== ACP3 (Prostatic acid phosphatase) in Homo sapiens [P15309] ==

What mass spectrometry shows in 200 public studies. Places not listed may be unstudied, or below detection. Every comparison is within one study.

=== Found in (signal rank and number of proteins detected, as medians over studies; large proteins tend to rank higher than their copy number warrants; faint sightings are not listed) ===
* semen; rank 2 of 1300 (2 studies, 1 to 4)
* VCaP cells; rank 8 of 6300 (2 studies, 5 to 11)
* seminal plasma; rank 2 of 460 (2 studies, 1 to 4)
* prostate; rank 63 of 2500 (5 studies, 17 to 100)
* sperm; rank 84 of 2400 (6 studies, 2 to 540)
* urine; rank 92 of 730 (15 studies, middle half 61 to 120)
* uterine fluid; rank 260 of 2400 (1 study)
* stratum corneum; rank 330 of 3500 (1 study)
* hair shaft; rank 180 of 440 (2 studies, 160 to 200)
* organotypic epidermis; rank 960 of 6700 (1 study)
* municipal wastewater influent (microbial community with Homo sapiens); rank 1200 of 9000 (1 study)
* sweat; rank 410 of 920 (2 studies, 400 to 420)
* vagina (microbial community with Homo sapiens); rank 330 of 520 (1 study)
* bronchoalveolar lavage fluid; rank 880 of 3300 (2 studies, 800 to 960)
* prostate tumor xenograft; rank 620 of 1500 (1 study)
* saliva; rank 430 of 710 (2 studies, 360 to 500)
* LNCaP cells; rank 1300 of 5100 (6 studies, 680 to 5500)
* prostate tumor orthograft (Homo sapiens with Mus musculus); rank 950 of 3000 (1 study)
* low-density neutrophils; rank 1000 of 3200 (1 study)
* sputum; rank 760 of 1800 (3 studies, 500 to 790)
* granulosa cells; rank 1200 of 4600 (3 studies, 1100 to 1600)
* amniotic fluid; rank 810 of 1700 (2 studies, 790 to 820)
* tear fluid; rank 1100 of 2700 (4 studies, 480 to 1200)
* skin organoid epidermis; rank 2000 of 7100 (1 study)
* esophageal epithelium; rank 1200 of 2500 (1 study)
* prostate cancer organoids; rank 2100 of 7100 (1 study)
* neutrophils; rank 1400 of 3000 (4 studies, 1200 to 1700)
* blood neutrophils; rank 1600 of 3900 (6 studies, 1100 to 2400)
* pancreatic islets; rank 2000 of 5200 (2 studies, 1700 to 2200)
* THP-1 macrophages; rank 2000 of 5500 (5 studies, 1800 to 2400)
* microglia; rank 2300 of 7200 (1 study)
* iPSC-derived macrophages; rank 2400 of 7200 (2 studies, 2300 to 2400)
* vertebra bone marrow; rank 2100 of 5400 (1 study)
* skin; rank 1600 of 3200 (6 studies, 190 to 3000)
* esophagus; rank 1300 of 1900 (3 studies, 940 to 1900)
* pelvis bone marrow; rank 2200 of 5500 (1 study)
* AML cells; rank 2300 of 6000 (3 studies, 2000 to 4200)
* THP-1 macrophages (Homo sapiens with Vaccinia virus); rank 2700 of 7200 (1 study)
* NB4 cells; rank 2000 of 3800 (1 study)
* MV4-11 cells; rank 2600 of 6700 (5 studies, 2100 to 4500)
* THP-1 cells (Homo sapiens with Mycobacterium marinum); rank 1800 of 3100 (1 study)
* kidney organoids; rank 2100 of 4200 (1 study)
* epidermis of skin equivalent; rank 2100 of 3700 (1 study)
* embryoid bodies; rank 3300 of 8900 (1 study)
* iPSC-derived microglia; rank 2900 of 6700 (2 studies, 1300 to 4500)
* mammary xenograft tumor (Homo sapiens with Mus musculus); rank 3300 of 8300 (1 study)
* peripheral blood leukemia cells; rank 2700 of 5600 (3 studies, 2400 to 3700)
* LNCaP AI cells; rank 3000 of 6700 (1 study)
* monocyte-derived macrophages; rank 2800 of 5700 (4 studies, 1900 to 3900)
* pancreatic duct-like organoids; rank 2400 of 4200 (1 study)
* 22Rv1 cells; rank 2700 of 5200 (3 studies, 2600 to 3300)
* lentoid bodies; rank 3500 of 8700 (1 study)
* peripheral blood AML blasts; rank 2800 of 5500 (1 study)
* transplanted colon organoids; rank 2700 of 4700 (1 study)
* kidney; rank 2700 of 4700 (2 studies, 1300 to 4200)
* colon; rank 2700 of 4500 (2 studies, 2700 to 2800)
* H441 cells; rank 3500 of 7600 (3 studies, 2100 to 4000)
* OCI-AML3 cells; rank 2700 of 4300 (1 study)
* AML blasts; rank 3200 of 5800 (2 studies, 3100 to 3200)
* MKL-1 cells (Homo sapiens with Merkel cell polyomavirus); rank 2700 of 3900 (1 study)
* hESC-derived organoids; rank 3700 of 7200 (1 study)
* leukemic stem/progenitor cells; rank 3900 of 7800 (1 study)
* pelvis; rank 3300 of 5400 (1 study)
* cardiac organoids; rank 3700 of 6600 (1 study)
* A375 cells; rank 3100 of 4500 (2 studies, 560 to 5600)
* vertebra; rank 3500 of 5700 (1 study)
* BT-474 cells; rank 4200 of 8000 (2 studies, 3600 to 4700)
* choroid plexus organoids; rank 3700 of 6300 (1 study)
* A673 cells; rank 3800 of 6300 (1 study)
* THP-1 cells; rank 3800 of 5900 (5 studies, 770 to 4300)
* MCF10A cells; rank 3900 of 6300 (1 study)
* GP2d cells; rank 3900 of 6200 (1 study)
* ME-1 cells; rank 3800 of 5800 (1 study)
* prostate cancer cells; rank 4600 of 8400 (2 studies, 2500 to 6600)
* exocrine pancreas; rank 4100 of 6700 (1 study)
* head and neck squamous cell carcinoma tumor; rank 4900 of 9200 (1 study)
* germinal vesicle oocytes; rank 4000 of 6000 (1 study)
* SIG-M5 cells; rank 3900 of 5800 (1 study)
* kidney tubulointerstitium; rank 4300 of 6800 (1 study)
* induced hepatocytes; rank 4100 of 5900 (1 study)
* colon goblet cells; rank 4400 of 6800 (1 study)
* embryonic stem cells; rank 4900 of 8100 (2 studies, 4100 to 5700)
* colorectal tumor; rank 5600 of 10000 (1 study)
* BT-20 cells; rank 5100 of 8100 (1 study)
* U937 cells; rank 4900 of 7300 (1 study)
* iPSC-derived cardiomyocytes; rank 6000 of 11000 (1 study)
* colon organoids; rank 5000 of 7400 (1 study)
* MOLM-13 cells; rank 5300 of 7600 (2 studies, 4100 to 6500)
* foreskin fibroblasts; rank 5800 of 8800 (1 study)
* lymphoma cell lines; rank 6000 of 9100 (1 study)

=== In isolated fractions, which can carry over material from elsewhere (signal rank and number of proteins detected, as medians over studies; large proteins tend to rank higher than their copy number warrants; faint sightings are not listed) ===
* seminal plasma, extracellular vesicles; rank 1 of 2200 (1 study)
* LNCaP cells, extracellular vesicles; rank 38 of 3800 (1 study)
* urine, extracellular vesicles; rank 110 of 1100 (9 studies, middle half 47 to 200)
* PC-3 cells, extracellular vesicles; rank 410 of 3600 (1 study)
* colorectal cancer organoids, culture medium; rank 480 of 3700 (1 study)
* skin, amyloid fibril extract; rank 390 of 1900 (1 study)
* amniotic fluid, extracellular vesicles; rank 620 of 3400 (3 studies, 450 to 930)
* RPMI 8226 cells, cell surface; rank 580 of 2900 (2 studies, 460 to 690)

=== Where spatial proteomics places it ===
* lysosome; MRC-5 cells, fibroblasts

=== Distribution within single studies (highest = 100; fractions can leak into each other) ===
* prostate cancer cell lines 100, pleura cancer cell lines 19, upper aerodigestive tract cancer cell lines 15, large intestine cancer cell lines 13, down to soft tissue cancer cell lines 2
* HCC70 cells 100, LCC2 cells 78, MCF7 cells 72, HCC1954 cells 59, down to BT-549 cells 30
* HCC1419 cells 100, BT-20 cells 47, CAL-51 cells 27, MCF7 cells 26, down to T47D cells 17
* embryoid bodies 100, foreskin fibroblasts 33, embryonic stem cells 31
* LNCaP cells 100, K562 cells 1, GAMG cells 1, MCF7 cells 1
* NOMO-1 cells 100, MOLM-16 cells 13

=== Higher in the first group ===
* 22Rv1 prostate cancer cells vs benign RWPE-1 cells, both in MEM, in human 22Rv1 prostate cancer cells vs human RWPE-1 benign prostate epithelial cells: 6.2-fold (n=3)
* adrenocortical tumour vs normal adrenal tissue, in adrenal gland tissue from children: 1.7-fold (n=32)
* TGS1 knockdown vs control shRNA, in human acute myeloid leukaemia cells: 2-fold (n=3)
* about 26 weeks vs about 20 weeks of gestation, in albumin-depleted amniotic fluid from pregnant women: 1.3-fold (n=7)
* differentiated cells vs stem cells, in differentiated epithelial cells of human colon organoids grown in vitro vs stem cells of human colon organoids grown in vitro: 1.9-fold (n=3)
* goblet cells vs stem cells, in goblet cells of human colon organoids grown in vitro vs stem cells of human colon organoids grown in vitro: 1.8-fold (n=3)
* embryoid body differentiation vs undifferentiated stem cells, in embryoid bodies differentiated from human HS980 embryonic stem cells vs human HS980 embryonic stem cells: 3.2-fold (n=3)
* chronic heat stress 39 °C for 4 days vs 37 °C, Hsp90β knockout, in human HEK293T cells: 2.4-fold (n=3)
* induced hepatocytes vs iPSCs, both control, in induced hepatocytes differentiated from human iPSCs in culture vs human induced pluripotent stem cells: 2-fold (n=5)
* day 17 of differentiation vs day 0, in human induced pluripotent stem cells differentiated into keratinocytes in culture: quantified only in Day 17 (n=5)
* day 4 of differentiation vs day 0 iPSCs, in human Ff-I01 iPSCs differentiated into hepatocyte-like cells in 2D culture: 2.1-fold (n=2)
* day 7 of differentiation vs day 0 iPSCs, in human Ff-I01 iPSCs differentiated into hepatocyte-like cells in 2D culture: 4.3-fold (n=3)
* day 9 of differentiation vs day 0 iPSCs, in human Ff-I01 iPSCs differentiated into hepatocyte-like cells in 2D culture: 15-fold (n=3)
* day 11 of differentiation vs day 0 iPSCs, in human Ff-I01 iPSCs differentiated into hepatocyte-like cells in 2D culture: 11-fold (n=3); this study has 3 more such comparisons
* LNCaP prostate cancer cells vs benign RWPE-1 cells, both in MEM, in human LNCaP prostate cancer cells vs human RWPE-1 benign prostate epithelial cells: 3.2-fold (n=3)
* 10 nM R1881 vs ethanol vehicle, in human LNCaP cells grown in charcoal-stripped serum medium: 8.7-fold (n=3)
* CD44 siRNA knockdown vs control, in human MDA-MB-468 breast cancer cells: 1.7-fold (n=3)
* 100 nM crenolanib vs DMSO control, in human MOLM-14 acute myeloid leukemia cells: 1.9-fold (n=3)
* crenolanib plus HPI-1 combination vs DMSO control, in human MOLM-14 acute myeloid leukemia cells: 1.6-fold (n=3)
* 100 nM crenolanib vs DMSO control, in extracellular vesicles secreted by human MOLM-14 acute myeloid leukemia cells: 1.4-fold (n=3)
* PMA-differentiated M0 macrophages vs undifferentiated THP-1 monocytes, in PMA-differentiated human THP-1 macrophages vs human THP-1 cells: 4.6-fold (n=3)
* 2% DMSO vs N2B27 medium without DMSO, in human naive pluripotent stem cells differentiated in 2D culture toward trophectoderm: 1.7-fold
* aging vs control, in human WI-38 fibroblast cells: 4.7-fold

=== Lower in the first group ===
* colorectal cancer vs adenoma, in colorectal carcinoma tissue vs colorectal adenoma tissue: 1.6-fold (n=30)
* active eosinophilic esophagitis vs controls without active disease, in esophageal biopsies from people: 3.2-fold (n=15)
* gefitinib-resistant HCC827/GR vs parental HCC827, in human HCC827 lung adenocarcinoma cells: quantified only in HCC827 parental (n=3)
* AAV5 triple transfection (72 h) vs mock transfection, in human FreeStyle 293-F (HEK293) suspension cells: 4.4-fold (n=3)
* chronic heat stress 39 °C for 1 day vs 37 °C, wild type, in human HEK293T cells: 3.4-fold (n=3)
* 14 days on 2D polystyrene vs day 0, in CD34-positive hematopoietic stem cells from mobilized peripheral blood of healthy donors, expanded in vitro: 12-fold (n=4)
* passage 0 vs day 17 of differentiation, in human induced pluripotent stem cells differentiated into keratinocytes in culture: 5.2-fold (n=5)
* M2 macrophages vs monocytes, in monocyte-derived myeloid cells from healthy human blood donors vs monocytes from healthy human blood donors: 2.3-fold (n=3)
* wild-type FLI1 overexpression vs empty vector, in human MEG-01 megakaryoblastic cells: 1.6-fold (n=4)
* CAF-induced MDSC vs immature dendritic cells, in monocyte-derived myeloid cells from healthy human blood donors: 1.6-fold (n=3)
* DYRK1A inhibitor SM13797 (24 h) vs DMSO, in human THP-1 cells: 1.6-fold (n=3)
* MVA infection (12 h) vs mock-infected (12 h), in PMA-differentiated human THP-1 macrophages: 1.3-fold (n=2)
* MVA infection with cytosine arabinoside (12 h) vs mock-infected (12 h), in PMA-differentiated human THP-1 macrophages: 1.3-fold (n=2)
* LPS + IFNγ (48 h) vs PBS control, in PMA-differentiated human THP-1 macrophages: 2.1-fold (n=4)
* CKD stage 5 vs healthy controls, in urine of adult people: 15-fold (n=6)
* CKD stage 5 vs CKD stage 1, in urine of adult people: 13-fold (n=9)
* recipients 4 weeks after transplantation vs donors before transplantation, in urine of people in living kidney transplantation: 3.1-fold (n=23)
* TA shRNA knockdown vs wild type (10 days), in human WaGa Merkel cell carcinoma cells: 1.9-fold (n=3)

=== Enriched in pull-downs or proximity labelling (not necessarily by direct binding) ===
* 3D spheres enriched for cancer stem cells vs adherent 2D culture, in primary high-grade serous ovarian cancer cells derived from patient ascites and cultured ex vivo: 2-fold (n=10)
* Env BioID vs negative control, in BioID proximity-labelled proteins from human T-REx HEK293 cells: 9.8-fold (n=4)

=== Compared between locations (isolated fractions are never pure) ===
* late vs early endosomes, infected without amphotericin B, in Homo sapiens A549 cells: 3.5-fold higher (n=3)
* PC3 vs 22RV1 cells, both vehicle controls in full medium, in Homo sapiens: quantified only in 22RV1 control (n=2)